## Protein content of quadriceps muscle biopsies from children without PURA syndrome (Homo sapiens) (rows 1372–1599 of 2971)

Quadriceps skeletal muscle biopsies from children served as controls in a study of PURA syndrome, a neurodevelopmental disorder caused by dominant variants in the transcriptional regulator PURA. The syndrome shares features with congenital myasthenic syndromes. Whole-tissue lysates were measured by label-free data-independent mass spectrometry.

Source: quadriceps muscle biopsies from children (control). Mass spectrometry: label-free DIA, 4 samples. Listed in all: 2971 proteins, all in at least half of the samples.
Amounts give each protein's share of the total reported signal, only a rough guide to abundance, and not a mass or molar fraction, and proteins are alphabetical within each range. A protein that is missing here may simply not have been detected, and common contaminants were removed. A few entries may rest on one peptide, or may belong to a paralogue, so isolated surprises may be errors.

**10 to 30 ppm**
* AARS1, Alanine--tRNA ligase, cytoplasmic
* AASDHPPT, L-aminoadipate-semialdehyde dehydrogenase-phosphopantetheinyl transferase
* ABI3BP, Target of Nesh-SH3
* ACSS2, Acetyl-coenzyme A synthetase, cytoplasmic
* ADIPOQ, Adiponectin
* AGPAT3, 1-acyl-sn-glycerol-3-phosphate acyltransferase gamma
* ALDH1B1, Aldehyde dehydrogenase X, mitochondrial
* AP2A1, AP-2 complex subunit alpha-1
* ARCN1, Coatomer subunit delta
* ASAH1, Acid ceramidase
* ATP2B1, Plasma membrane calcium-transporting ATPase 1
* C11orf68, UPF0696 protein C11orf68
* C4BPA, C4b-binding protein alpha chain
* C4orf54, Uncharacterized protein C4orf54
* C9, Complement component C9
* CCS, Copper chaperone for superoxide dismutase
* CHP1, Calcineurin B homologous protein 1
* CIRBP, Cold-inducible RNA-binding protein
* CLPB, Mitochondrial disaggregase
* COPS5, COP9 signalosome complex subunit 5
* COPS7A, COP9 signalosome complex subunit 7a
* COQ3, Ubiquinone biosynthesis O-methyltransferase, mitochondrial
* CRKL, Crk-like protein
* CUL4A, Cullin-4A
* DAD1, Dolichyl-diphosphooligosaccharide--protein glycosyltransferase subunit DAD1
* DDX1, ATP-dependent RNA helicase DDX1
* DIABLO, Diablo IAP-binding mitochondrial protein
* DNM2, Dynamin-2
* EHD1, EH domain-containing protein 1
* EIF3E, Eukaryotic translation initiation factor 3 subunit E
* EIF4H, Eukaryotic translation initiation factor 4H
* EIF6, Eukaryotic translation initiation factor 6
* ERI3, ERI1 exoribonuclease 3
* ERP44, Endoplasmic reticulum resident protein 44
* ETF1, Eukaryotic peptide chain release factor subunit 1
* ETFRF1, Electron transfer flavoprotein regulatory factor 1
* F2, Prothrombin
* FAH, Fumarylacetoacetase
* FDPS, Farnesyl pyrophosphate synthase
* FERMT2, Fermitin family homolog 2
* FKBP2, Peptidyl-prolyl cis-trans isomerase FKBP2
* FKBP9, Peptidyl-prolyl cis-trans isomerase FKBP9
* FLOT1, Flotillin-1
* FUBP1, Far upstream element-binding protein 1
* GCDH, Glutaryl-CoA dehydrogenase, mitochondrial
* GNB1, Guanine nucleotide-binding protein G(I)/G(S)/G(T) subunit beta-1
* GPX1, Glutathione peroxidase 1
* GRPEL1, GrpE protein homolog 1, mitochondrial
* IDI1, Isopentenyl-diphosphate Delta-isomerase 1
* IGHA2, Immunoglobulin heavy constant alpha 2
* IGHV3-7, Immunoglobulin heavy variable 3-7
* IGKV4-1, Immunoglobulin kappa variable 4-1
* ITGA7, Integrin alpha-7
* KIF5B, Kinesin-1 heavy chain
* LACTB, Serine beta-lactamase-like protein LACTB, mitochondrial
* LAMP1, Lysosome-associated membrane glycoprotein 1
* LMOD1, Leiomodin-1
* LNPK, Endoplasmic reticulum junction formation protein lunapark
* LTBP4, Latent-transforming growth factor beta-binding protein 4
* MECR, Enoyl-[acyl-carrier-protein] reductase, mitochondrial
* MPC1, Mitochondrial pyruvate carrier 1
* MRPS11, Small ribosomal subunit protein uS11m
* MRPS9, Small ribosomal subunit protein uS9m
* MTARC2, Mitochondrial amidoxime reducing component 2
* NARS1, Asparagine--tRNA ligase, cytoplasmic
* NTMT1, N-terminal Xaa-Pro-Lys N-methyltransferase 1
* NXN, Nucleoredoxin
* OSBP, Oxysterol-binding protein 1
* PFKFB1, 6-phosphofructo-2-kinase/fructose-2,6-bisphosphatase 1
* PGM2L1, Glucose 1,6-bisphosphate synthase
* PHGDH, D-3-phosphoglycerate dehydrogenase
* PIN4, Peptidyl-prolyl cis-trans isomerase NIMA-interacting 4
* PITHD1, PITH domain-containing protein 1
* PSMC4, 26S proteasome regulatory subunit 6B
* PSMD7, 26S proteasome non-ATPase regulatory subunit 7
* PTGES2, Prostaglandin E synthase 2
* RAB14, Ras-related protein Rab-14
* RAB5B, Ras-related protein Rab-5B
* RAP1BL, Ras-related protein Rap-1b-like protein
* RBBP7, Histone-binding protein RBBP7
* RPS15, Small ribosomal subunit protein uS19
* S100A13, Protein S100-A13
* SCARB2, Lysosome membrane protein 2
* SCO1, Protein SCO1 homolog, mitochondrial
* SDHD, Succinate dehydrogenase [ubiquinone] cytochrome b small subunit, mitochondrial
* SERBP1, SERPINE1 mRNA-binding protein 1
* SERPINA6, Corticosteroid-binding globulin
* SERPINC1, Antithrombin-III
* SERPINH1, Serpin H1
* SESN1, Sestrin-1
* SETD7, Histone-lysine N-methyltransferase SETD7
* SFPQ, Splicing factor, proline- and glutamine-rich
* SIRT2, NAD-dependent protein deacetylase sirtuin-2
* SNRPE, Small nuclear ribonucleoprotein E
* SNRPGP15/SNRPG, Putative small nuclear ribonucleoprotein G-like protein 15
* SUN1, SUN domain-containing protein 1
* SURF4, Surfeit locus protein 4
* SYNC, Syncoilin
* SYNJ2BP, Synaptojanin-2-binding protein
* TBCA, Tubulin-specific chaperone A
* TMCO1, Calcium load-activated calcium channel
* TPPP, Tubulin polymerization-promoting protein
* TXNDC5, Thioredoxin domain-containing protein 5
* UBAC1, Ubiquitin-associated domain-containing protein 1
* VPS25, Vacuolar protein-sorting-associated protein 25

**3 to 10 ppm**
* ACSS1, Acetyl-coenzyme A synthetase 2-like, mitochondrial
* ACTR1B, Beta-centractin
* ADD1, Alpha-adducin
* AIMP1, Aminoacyl tRNA synthase complex-interacting multifunctional protein 1
* ANK1, Ankyrin-1
* ANXA3, Annexin A3
* AP2B1, AP-2 complex subunit beta
* AP2S1, AP-2 complex subunit sigma
* ARF4, ADP-ribosylation factor 4
* ARIH1, E3 ubiquitin-protein ligase ARIH1
* ARPC2, Actin-related protein 2/3 complex subunit 2
* ARPC5L, Actin-related protein 2/3 complex subunit 5-like protein
* ATG9A, Autophagy-related protein 9A
* ATP6V1A, V-type proton ATPase catalytic subunit A
* BCAP31, B-cell receptor-associated protein 31
* BOLA2, BolA-like protein 2
* CA4, Carbonic anhydrase 4
* CAVIN3, Caveolae-associated protein 3
* CDC5L, Cell division cycle 5-like protein
* CES2, Cocaine esterase
* CLEC3B, Tetranectin
* COA6, Cytochrome c oxidase assembly factor 6 homolog
* COPA, Coatomer subunit alpha
* COPB2, Coatomer subunit beta'
* CTNNA1, Catenin alpha-1
* CUL1, Cullin-1
* CUL3, Cullin-3
* CYBRD1, Plasma membrane ascorbate-dependent reductase CYBRD1
* CYSTM1, Cysteine-rich and transmembrane domain-containing protein 1
* DBT, Lipoamide acyltransferase component of branched-chain alpha-keto acid dehydrogenase complex, mitochondrial
* DDX39A, ATP-dependent RNA helicase DDX39A
* DERL1, Derlin-1
* DNAJC19, Mitochondrial import inner membrane translocase subunit TIM14
* DNPEP, Aspartyl aminopeptidase
* DNPH1, 5-hydroxymethyl-dUMP N-hydrolase
* DTD1, D-aminoacyl-tRNA deacylase 1
* DUSP28, Dual specificity phosphatase 28
* DYNLL1, Dynein light chain 1, cytoplasmic
* DYNLL2, Dynein light chain 2, cytoplasmic
* EIF1AX, Eukaryotic translation initiation factor 1A, X-chromosomal
* EIF1B/EIF1, Eukaryotic translation initiation factor 1b
* EIF3A, Eukaryotic translation initiation factor 3 subunit A
* EIF3J, Eukaryotic translation initiation factor 3 subunit J
* EIF4A3, Eukaryotic initiation factor 4A-III
* EIF4E, Eukaryotic translation initiation factor 4E
* EIF4G2, Eukaryotic translation initiation factor 4 gamma 2
* ERGIC1, Endoplasmic reticulum-Golgi intermediate compartment protein 1
* ESYT1, Extended synaptotagmin-1
* FAM210A, Protein FAM210A
* FLII, Protein flightless-1 homolog
* FYCO1, FYVE and coiled-coil domain-containing protein 1
* G3BP1, Ras GTPase-activating protein-binding protein 1
* GARS1, Glycine--tRNA ligase
* GPC4, Glypican-4
* GSS, Glutathione synthetase
* HARS1, Histidine--tRNA ligase, cytoplasmic
* HDGFL3, Hepatoma-derived growth factor-related protein 3
* HDHD2, Haloacid dehalogenase-like hydrolase domain-containing protein 2
* HINT2, Adenosine 5'-monophosphoramidase HINT2
* HNRNPH2, Heterogeneous nuclear ribonucleoprotein H2
* HSD17B12, Very-long-chain 3-oxoacyl-CoA reductase
* HSD17B4, Peroxisomal multifunctional enzyme type 2
* HSD17B8, (3R)-3-hydroxyacyl-CoA dehydrogenase
* IDE, Insulin-degrading enzyme
* IGLV1-47, Immunoglobulin lambda variable 1-47
* ILF3, Interleukin enhancer-binding factor 3
* ITIH1, Inter-alpha-trypsin inhibitor heavy chain H1
* ITIH5, Inter-alpha-trypsin inhibitor heavy chain H5
* KLHL31, Kelch-like protein 31
* KPNA4, Importin subunit alpha-3
* LGALS3, Galectin-3
* LMOD2, Leiomodin-2
* LMOD3, Leiomodin-3
* LSM6, U6 snRNA-associated Sm-like protein LSm6
* LYPLAL1, Lysophospholipase-like protein 1
* LYZ, Lysozyme C
* MACROH2A2, Core histone macro-H2A.2
* MAP2K2, Dual specificity mitogen-activated protein kinase kinase 2
* MAP2K4, Dual specificity mitogen-activated protein kinase kinase 4
* MAPK14, Mitogen-activated protein kinase 14
* MAVS, Mitochondrial antiviral-signaling protein
* MRPL37, Large ribosomal subunit protein mL37
* NIT1, Deaminated glutathione amidase
* NLRX1, NLR family member X1
* NME1, Nucleoside diphosphate kinase A
* NT5C, 5'(3')-deoxyribonucleotidase, cytosolic type
* NTPCR, Cancer-related nucleoside-triphosphatase
* OCIAD1, OCIA domain-containing protein 1
* OPA3, Optic atrophy 3 protein
* PALLD, Palladin
* PDCD6, Programmed cell death protein 6
* PDK4, [Pyruvate dehydrogenase (acetyl-transferring)] kinase isozyme 4, mitochondrial
* PFDN6, Prefoldin subunit 6
* PHYHD1, Phytanoyl-CoA dioxygenase domain-containing protein 1
* PLPP3, Phospholipid phosphatase 3
* PNPO, Pyridoxine-5'-phosphate oxidase
* PPP1R12B, Protein phosphatase 1 regulatory subunit 12B
* PRKG1, cGMP-dependent protein kinase 1
* PRPSAP2, Phosphoribosyl pyrophosphate synthase-associated protein 2
* PSMC6, 26S proteasome regulatory subunit 10B
* PSMD9, 26S proteasome non-ATPase regulatory subunit 9
* RAB6A, Ras-related protein Rab-6A
* RBM3, RNA-binding protein 3
* RPIA, Ribose-5-phosphate isomerase
* RPL37A, Large ribosomal subunit protein eL43
* RTN4IP1, NAD(P)H oxidoreductase RTN4IP1, mitochondrial
* SEC22B, Vesicle-trafficking protein SEC22b
* SEPTIN7, Septin-7
* SEPTIN9, Septin-9
* SH3BGRL3, SH3 domain-binding glutamic acid-rich-like protein 3
* SLFN5, Schlafen family member 5
* SNTB2, Beta-2-syntrophin
* SSB, Lupus La protein
* STXBP3, Syntaxin-binding protein 3
* TARS1, Threonine--tRNA ligase 1, cytoplasmic
* TMED10, Transmembrane emp24 domain-containing protein 10
* TPP2, Tripeptidyl-peptidase 2
* TSFM, Elongation factor Ts, mitochondrial
* UFD1, Ubiquitin recognition factor in ER-associated degradation protein 1
* UGGT1, UDP-glucose:glycoprotein glucosyltransferase 1
* VCAN, Versican core protein
* VPS36, Vacuolar protein-sorting-associated protein 36
* XPO1, Exportin-1